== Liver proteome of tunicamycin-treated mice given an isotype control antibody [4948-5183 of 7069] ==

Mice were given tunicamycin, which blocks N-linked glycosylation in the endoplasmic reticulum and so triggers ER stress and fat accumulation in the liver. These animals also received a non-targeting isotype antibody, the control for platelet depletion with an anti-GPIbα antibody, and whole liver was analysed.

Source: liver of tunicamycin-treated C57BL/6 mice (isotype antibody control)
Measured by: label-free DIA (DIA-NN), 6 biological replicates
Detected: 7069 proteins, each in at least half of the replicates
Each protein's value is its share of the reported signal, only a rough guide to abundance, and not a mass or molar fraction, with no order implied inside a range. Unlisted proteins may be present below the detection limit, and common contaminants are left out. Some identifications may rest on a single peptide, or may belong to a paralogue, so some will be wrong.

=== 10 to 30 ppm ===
gene	protein
Abcc4	ATP-binding cassette sub-family C member 4
Abhd13	Protein ABHD13
Adar	Double-stranded RNA-specific adenosine deaminase
Ak5	Adenylate kinase isoenzyme 5
Arfip2	Arfaptin-2
Arhgef18	Rho guanine nucleotide exchange factor 18
Arid1a	AT-rich interactive domain-containing protein 1A
Arid2	AT-rich interactive domain-containing protein 2
Art4	Ecto-ADP-ribosyltransferase 4
Ash2l	Set1/Ash2 histone methyltransferase complex subunit ASH2
Atp2b4	Plasma membrane calcium-transporting ATPase 4
Avl9	Late secretory pathway protein AVL9 homolog
Axin1	Axin-1
B1ARW8	Uncharacterized protein C1orf122 homolog
B4gat1	Beta-1,4-glucuronyltransferase 1
Becn1	Beclin-1
Bloc1s3	Biogenesis of lysosome-related organelles complex 1 subunit 3
Cadm1	Cell adhesion molecule 1
Cant1	Soluble calcium-activated nucleotidase 1
Cggbp1	CGG triplet repeat-binding protein 1
Chn2	Beta-chimaerin
Ciao2b	Cytosolic iron-sulfur assembly component 2B
Clmn	Calmin
Cln5	Bis(monoacylglycero)phosphate synthase CLN5
Cnot4	CCR4-NOT transcription complex subunit 4
Cpeb2	Cytoplasmic polyadenylation element-binding protein 2
Cwc27	Spliceosome-associated protein CWC27 homolog
Ddhd2	Triacylglycerol hydrolase DDHD2
Derpc	Decreased expression in renal and prostate cancer protein
Dhrsx	Polyprenol dehydrogenase
Dph2	2-(3-amino-3-carboxypropyl)histidine synthase subunit 2
Dsc2	Desmocollin-2
Dtnbp1	Dysbindin
Elp6	Elongator complex protein 6
Fam185a	Protein FAM185A
Ftsj3	pre-rRNA 2'-O-ribose RNA methyltransferase FTSJ3
Galnt1	Polypeptide N-acetylgalactosaminyltransferase 1
Gmpr	GMP reductase 1
Gp1ba	Platelet glycoprotein Ib alpha chain
Gpr182	G-protein coupled receptor 182
Gpr89	Golgi pH regulator
Hbb-y/Hbb-bh1	Hemoglobin subunit epsilon-Y2
Hemk2	Methyltransferase HEMK2
Iap	IgE-binding protein
Igf2bp2	Insulin-like growth factor 2 mRNA-binding protein 2
Igfbp4	Insulin-like growth factor-binding protein 4
Ikbke	Inhibitor of nuclear factor kappa-B kinase subunit epsilon
Inf2	Inverted formin-2
Ints1	Integrator complex subunit 1
Ints12	Integrator complex subunit 12
IntS13	Integrator complex subunit 13
Ipo8	Importin-8
Itga6	Integrin alpha-6
Itgb3	Integrin beta-3
Kif20b	Kinesin-like protein KIF20B
Las1l	Ribosomal biogenesis protein LAS1L
Lman2l	VIP36-like protein
Mad1l1	Mitotic spindle assembly checkpoint protein MAD1
Mbd3	Methyl-CpG-binding domain protein 3
Meak7	MTOR-associated protein MEAK7
Mindy2/Mindy1	Ubiquitin carboxyl-terminal hydrolase MINDY-2
Mios	GATOR2 complex protein MIOS
Mlkl	Mixed lineage kinase domain-like protein
Mndal/Ifi205a	Myeloid cell nuclear differentiation antigen-like protein
Morf4l2	Mortality factor 4-like protein 2
Mpp7	MAGUK p55 subfamily member 7
Mtmr3	Phosphatidylinositol-3,5-bisphosphate 3-phosphatase MTMR3
Mtmr9	Myotubularin-related protein 9
Nelfa	Negative elongation factor A
Nop14	Nucleolar protein 14
Nrbp1	Nuclear receptor-binding protein
Ogfod2	2-oxoglutarate and iron-dependent oxygenase domain-containing protein 2
P01819	Ig heavy chain V region MOPC 141
Parg	Poly(ADP-ribose) glycohydrolase
Pars2	Probable proline--tRNA ligase, mitochondrial
Pex39	Peroxisomal biogenesis factor 39
Phaf1	Phagosome assembly factor 1
Phospho2	Pyridoxal phosphate phosphatase PHOSPHO2
Pigu	GPI-anchor transamidase component PIGU
Pikfyve	1-phosphatidylinositol 3-phosphate 5-kinase
Pip4p2	Type 2 phosphatidylinositol 4,5-bisphosphate 4-phosphatase
Plek	Pleckstrin
Pomt2	Protein O-mannosyl-transferase 2
Ppl	Periplakin
Prkcd	Protein kinase C delta type
Prkci	Protein kinase C iota type
Prr12	Proline-rich protein 12
Ptpra	Receptor-type tyrosine-protein phosphatase alpha
Rab29	Ras-related protein Rab-7L1
Rab3c/Rab3b	Ras-related protein Rab-3C
Rabgap1	Rab GTPase-activating protein 1
Rbbp5	Retinoblastoma-binding protein 5
Rbm33	RNA-binding protein 33
Repin1	DNA-binding protein REPIN1
Rfc2	Replication factor C subunit 2
Rif1	Telomere-associated protein RIF1
Rnf40	E3 ubiquitin-protein ligase BRE1B
Rpusd3	Mitochondrial mRNA pseudouridine synthase Rpusd3
Serpina3f	Serine protease inhibitor A3F
Sh2b1	SH2B adapter protein 1
Skt	Sickle tail protein
Slc38a2	Sodium-coupled neutral amino acid symporter 2
Slc44a1	Choline transporter-like protein 1
Slc9a8	Sodium/hydrogen exchanger 8
Smcr8	Guanine nucleotide exchange protein SMCR8
Stard4	StAR-related lipid transfer protein 4
Sun1	SUN domain-containing protein 1
Sympk	Symplekin
Tbcc	Tubulin-specific chaperone C
Tgfb1i1	Transforming growth factor beta-1-induced transcript 1 protein
Tinagl1	Tubulointerstitial nephritis antigen-like
Tlk2/Tlk1/Rps6ka2	Serine/threonine-protein kinase tousled-like 2
Tmem9b	Transmembrane protein 9B
Tsen34	tRNA-splicing endonuclease subunit Sen34
Twsg1	Twisted gastrulation protein homolog 1
Vnn3	Vascular non-inflammatory molecule 3
Vrk3	Serine/threonine-protein kinase VRK3
Wdr24	GATOR2 complex protein WDR24
Wwc1	Protein KIBRA
Xrcc1	DNA repair protein XRCC1
Zc3h4	Zinc finger CCCH domain-containing protein 4
Zfyve21	Zinc finger FYVE domain-containing protein 21
Zzef1	Zinc finger ZZ-type and EF-hand domain-containing protein 1

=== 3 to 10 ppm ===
gene	name
Abca17	ATP-binding cassette sub-family A member 17
Adam23	Disintegrin and metalloproteinase domain-containing protein 23
Adcy9	Adenylate cyclase type 9
Ankrd40	Ankyrin repeat domain-containing protein 40
Ano6	Anoctamin-6
Ap3s2	AP-3 complex subunit sigma-2
Apoc3	Apolipoprotein C-III
Asah2	Neutral ceramidase
Atm	Serine-protein kinase ATM
B4galt5	Beta-1,4-galactosyltransferase 5
Ccdc9b/Ccdc9	Coiled-coil domain-containing protein 9B
Cdh5	Cadherin-5
Cdk4	Cyclin-dependent kinase 4
Cemip2	Cell surface hyaluronidase
Cetn2	Centrin-2
Chchd1	Small ribosomal subunit protein mS37
Chchd6	MICOS complex subunit Mic25
Cirbp	Cold-inducible RNA-binding protein
Ckap4	Cytoskeleton-associated protein 4
Cobl	Protein cordon-bleu
Cpeb4/Cpeb3/Cpeb2	Cytoplasmic polyadenylation element-binding protein 4
Ctbp2	C-terminal-binding protein 2
Ddx49	Probable ATP-dependent RNA helicase DDX49
Dnaaf10	Dynein axonemal assembly factor 10
Dnph1	5-hydroxymethyl-dUMP N-hydrolase
Dock9	Dedicator of cytokinesis protein 9
Eif1ad	Probable RNA-binding protein EIF1AD
Eral1	GTPase Era, mitochondrial
Eri1	3'-5' exoribonuclease 1
Erich5	Glutamate-rich protein 5
Fam20b	Glycosaminoglycan xylosylkinase
Fbxo9	F-box only protein 9
Gpn3	GPN-loop GTPase 3
Hdac3	Histone deacetylase 3
Heatr6	HEAT repeat-containing protein 6
Hpf1	Histone PARylation factor 1
Inpp5d	Phosphatidylinositol 3,4,5-trisphosphate 5-phosphatase 1
Itgb5	Integrin beta-5
Med25	Mediator of RNA polymerase II transcription subunit 25
Mepce	7SK snRNA methylphosphate capping enzyme
Micos10	MICOS complex subunit Mic10
Mnat1	CDK-activating kinase assembly factor MAT1
Mthfr	Methylenetetrahydrofolate reductase (NADPH)
Mtmr14	Phosphatidylinositol-3,5-bisphosphate 3-phosphatase MTMR14
Mtrfr	Mitochondrial translation release factor in rescue
Myo7a	Unconventional myosin-VIIa
Ncoa3	Nuclear receptor coactivator 3
Nectin2	Nectin-2
Nelfb	Negative elongation factor B
Nenf	Neudesin
Nme7	Nucleoside diphosphate kinase homolog 7
Nol10	Nucleolar protein 10
Nr2c2ap	Nuclear receptor 2C2-associated protein
Nup107	Nuclear pore complex protein Nup107
Nup210	Nuclear pore membrane glycoprotein 210
Nup58	Nucleoporin p58/p45
Nup85	Nuclear pore complex protein Nup85
P04940	Ig kappa chain V-VI region NQ2-17.4.1
Pank2/Pank3	Pantothenate kinase 2, mitochondrial
Parp14	Protein mono-ADP-ribosyltransferase PARP14
Parp2	Poly [ADP-ribose] polymerase 2
Pde2a	cGMP-dependent 3',5'-cyclic phosphodiesterase
Pdf	Peptide deformylase, mitochondrial
Pex26	Peroxisome assembly protein 26
Plcg2	1-phosphatidylinositol 4,5-bisphosphate phosphodiesterase gamma-2
Plekho2	Pleckstrin homology domain-containing family O member 2
Polb	DNA polymerase beta
Polrmt	DNA-directed RNA polymerase, mitochondrial
Ppfia3/Ppfia2	Liprin-alpha-3
Prepl	Prolyl endopeptidase-like
Prpf38a	Pre-mRNA-splicing factor 38A
Ptprc	Receptor-type tyrosine-protein phosphatase C
Pyroxd2	Pyridine nucleotide-disulfide oxidoreductase domain-containing protein 2
Q91WD4	UPF0415 protein C7orf25 homolog
Qtrt2	Queuine tRNA-ribosyltransferase accessory subunit 2
Ralgapb	Ral GTPase-activating protein subunit beta
Rbfa	Putative ribosome-binding factor A, mitochondrial
Rimoc1	RAB7A-interacting MON1-CCZ1 complex subunit 1
Rint1	RAD50-interacting protein 1
Rnf31	E3 ubiquitin-protein ligase RNF31
Sfr1	Swi5-dependent recombination DNA repair protein 1 homolog
Slc25a40	Mitochondrial glutathione transporter SLC25A40
Slc39a14	Metal cation symporter ZIP14
Smap	Small acidic protein
Smarca1/Smarca5	SWI/SNF-related matrix-associated actin-dependent regulator of chromatin subfamily A member 1
Smco4	Single-pass membrane and coiled-coil domain-containing protein 4
Snx13	Sorting nexin-13
Snx17	Sorting nexin-17
Spta1	Spectrin alpha chain, erythrocytic 1
Steep1	STING ER exit protein
Stx18	Syntaxin-18
Tacc1	Transforming acidic coiled-coil-containing protein 1
Tanc1	Protein TANC1
Tbk1	Serine/threonine-protein kinase TBK1
Tex10	Testis-expressed protein 10
Thg1l	Probable tRNA(His) guanylyltransferase
Tmtc3	Protein O-mannosyl-transferase TMTC3
Tnc	Tenascin
Trim38	E3 ubiquitin-protein ligase TRIM38
Trit1	tRNA dimethylallyltransferase
Tstd3	Thiosulfate sulfurtransferase/rhodanese-like domain-containing protein 3
Ttc4	Tetratricopeptide repeat protein 4
Utp18	U3 small nucleolar RNA-associated protein 18 homolog
Utp20	Small subunit processome component 20 homolog
Vipas39	Spermatogenesis-defective protein 39 homolog
Vps50	Syndetin
Wars2	Tryptophan--tRNA ligase, mitochondrial
Wdfy2	WD repeat and FYVE domain-containing protein 2
Wdr43	WD repeat-containing protein 43
Wdr45	WD repeat domain phosphoinositide-interacting protein 4
Yy1	Transcriptional repressor protein YY1
Zhx2	Zinc fingers and homeoboxes protein 2
Zswim8	Zinc finger SWIM domain-containing protein 8